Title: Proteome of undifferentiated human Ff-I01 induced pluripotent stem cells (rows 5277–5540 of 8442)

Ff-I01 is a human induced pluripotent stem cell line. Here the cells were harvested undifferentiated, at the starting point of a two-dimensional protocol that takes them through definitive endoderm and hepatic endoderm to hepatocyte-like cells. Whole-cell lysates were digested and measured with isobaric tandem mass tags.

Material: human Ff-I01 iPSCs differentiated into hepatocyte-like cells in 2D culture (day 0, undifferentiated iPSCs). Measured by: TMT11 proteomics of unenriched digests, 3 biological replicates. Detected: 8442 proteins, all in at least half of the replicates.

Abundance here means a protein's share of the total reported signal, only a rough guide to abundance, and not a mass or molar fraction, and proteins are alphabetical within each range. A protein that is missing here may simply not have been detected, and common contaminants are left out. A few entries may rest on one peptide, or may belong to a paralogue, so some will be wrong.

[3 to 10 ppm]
- ABCB8
- ABHD6
- ABTB2
- ACOX2
- AGAP3
- AIFM2
- AKT1S1
- ALDH1L1
- ALG9
- ALKBH4
- ANAPC16
- ANKRD46
- ARAF
- ARHGEF5
- ARRB1
- ASF1B
- ATP7B
- B3GAT3
- BAP1
- BBLN
- BCL9L
- BECN1
- BET1L
- BIRC5
- BLOC1S2
- BOLA1
- BORCS6
- BORCS7
- BTD
- C16orf58
- C6orf203
- CAND2
- CASKIN2
- CCDC117
- CCDC97
- CDC37L1
- CDIPT
- CENPU
- CEP135
- CEP350
- CEP44
- CEP55
- CERS1
- CHCHD4
- CHN1
- CLCN5
- CLPTM1L
- CMC1
- CNNM4
- CNOT8
- CNPY4
- COL1A1
- COMMD10
- COQ3
- CRBN
- CUL7
- D2HGDH
- DCAF5
- DCLK1
- DHX34
- DHX40
- DIAPH2
- DLG5
- DMAC2L
- DNA2
- DOCK4
- DPM3
- DUOX1
- DVL3
- EGFLAM
- EIF2AK3
- ELOVL5
- EML6
- ENOSF1
- ENTPD4
- ENTR1
- EPS8L1
- ERF
- ERGIC2
- ERICH1
- F10
- FAM64A
- FASTKD1
- FBN3
- FCSK
- FGFR2
- FHIP1A
- FPGS
- GALNT12
- GAS6
- GLUD2
- GNG12
- GOLT1B
- GPC1
- GPSM1
- GRK6
- GTF2H3
- GUSB
- H7C417, CRAL-TRIO domain-containing protein
- HECTD4
- HLA-C
- HPCAL1
- HPS3
- HPS5
- HSPA12A
- HSPB8
- ICMT
- IFNGR1
- IFT122
- IFT140
- IFT81
- IL6ST
- INPP5A
- INS
- IQCB1
- IQSEC1
- JMJD6
- KCMF1
- KDM2A
- KHDRBS2
- KIF16B
- KIF5A
- KIF7
- KIFAP3
- KSR1
- KTI12
- LAGE3
- LDLRAP1
- LMF2
- LNPEP
- LPGAT1
- LRRC14
- MAP2
- MARS2
- MASTL
- MBIP
- MCAM
- MEMO1
- MICAL2
- MICOS13
- MINK1
- MIPOL1
- MLX
- MPP7
- MPZL1
- MTCL2
- MTFR1
- MTRR
- N4BP3
- NABP2
- NHSL1
- NINL
- NOL4L
- NUFIP1
- ORC1
- OXSM
- P3H4
- PARP14
- PARVB
- PAXIP1
- PCGF2
- PDK2
- PEX11B
- PHF2
- PHKB
- PIAS4
- PIK3CB
- PIP4K2A
- PLTP
- PNMA1
- PNPO
- POLG
- POLRMT
- PRAF2
- PRAG1
- PROCR
- PROS1
- PRSS8
- PTDSS1
- PTDSS2
- PURA
- PUS3
- RAB24
- RASAL2
- REEP4
- RFX1
- RNF14
- RNPC3
- ROBO1
- RPP25
- RPUSD3
- RRAS
- RSBN1L
- SACS
- SCARB1
- SCD
- SH3D19
- SH3KBP1
- SHROOM3
- SIDT2
- SLC15A4
- SLC25A12
- SLC25A19
- SLC37A4
- SLC38A2
- SLC7A2
- SLC9A1
- SLFN5
- SP3
- SPG11
- SPPL2B
- SRF
- SRGAP1
- SRR
- SRSF12
- SSH3
- SUPT7L
- SURF2
- SYPL1
- TAB2
- TAF12
- TAF5L
- TBPL1
- TCIRG1
- TCP11L1
- TGFBR1
- TGOLN2
- TIMM22
- TMC7
- TMCC1
- TMEM132A
- TMEM165
- TMEM223
- TMT1B
- TNFRSF10B
- TNFRSF12A
- TOMM20
- TPST2
- TRAF6
- TRAFD1
- TRIM36
- TRUB1
- TSEN54
- TSR2
- TTC9
- UBE2G2
- USF2
- UXS1
- UXT
- VANGL1
- VEZT
- VKORC1L1
- VPS72
- WEE1
- WWC3
- YIPF5
- YIPF6
- YPEL5
- YY1AP1
- ZC2HC1A
- ZCCHC17
- ZMAT2
- ZNF3
- ZNF330